ERF1-2 (Eukaryotic peptide chain release factor subunit 1-2), Arabidopsis thaliana

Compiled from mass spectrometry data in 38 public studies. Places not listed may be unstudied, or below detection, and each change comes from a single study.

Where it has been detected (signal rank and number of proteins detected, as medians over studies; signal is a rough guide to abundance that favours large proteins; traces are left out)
  embryo [no. 460 of 1900 (1 study)]
  mature pollen [no. 740 of 3700 (1 study)]
  seed [no. 1200 of 7800 (1 study)]
  shoot [no. 1200 of 4400 (3 studies, 830 to 2400)]
  cultured cells [no. 1300 of 4700 (2 studies)]
  cell suspension culture [no. 1300 of 4800 (1 study)]
  root [no. 1500 of 6600 (5 studies, 490 to 4700)]
  whole plant [no. 1400 of 4600 (5 studies, 850 to 2700)]
  seedling [no. 1500 of 4300 (15 studies, middle half 910 to 2000)]
  leaf [no. 1500 of 3100 (3 studies, 1200 to 2200)]
  rosette [no. 1700 of 3600 (2 studies, 790 to 2700)]
  leaf epidermis [no. 1900 of 3700 (1 study)]

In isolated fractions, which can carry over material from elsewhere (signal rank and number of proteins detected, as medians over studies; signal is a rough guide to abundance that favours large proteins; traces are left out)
  chloroplasts [no. 910 of 3700 (1 study)]

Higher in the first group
  pNHP1 line vs wild type [leaves of 28-day-old Arabidopsis thaliana plants]: 1.8-fold (n=3)
  pNHP2 line vs wild type [leaves of 28-day-old Arabidopsis thaliana plants]: 1.7-fold (n=3)
  proUBQ10::sfGFP-MfnG (OMY-producing) vs wild type [shoots of 14-day-old Arabidopsis thaliana seedlings grown on MS Gelzan plates]: 1.6-fold (n=3)

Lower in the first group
  carbon starvation vs control with carbon, in atg5 knockout [Arabidopsis thaliana plants]: 1.6-fold (n=4)
  carbon starvation vs control with carbon, in atg8 nine-gene mutant [Arabidopsis thaliana plants]: 2-fold (n=4)

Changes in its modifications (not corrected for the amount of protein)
  S425 phosphorylation (Q9LPV8): phosphate vs phosphate-starved [Arabidopsis thaliana suspension cell cultures]: 6.6-fold lower (n=4)
  S425 phosphorylation (Q9LPV8): phosphite vs phosphate-starved [Arabidopsis thaliana suspension cell cultures]: 5.4-fold higher (n=3)
  S425 phosphorylation (Q9LPV8): phosphate vs phosphite [Arabidopsis thaliana suspension cell cultures]: 39-fold lower (n=3)
  S433 phosphorylation (Q9LPV8): phosphate vs phosphate-starved [Arabidopsis thaliana suspension cell cultures]: 6.2-fold lower (n=4)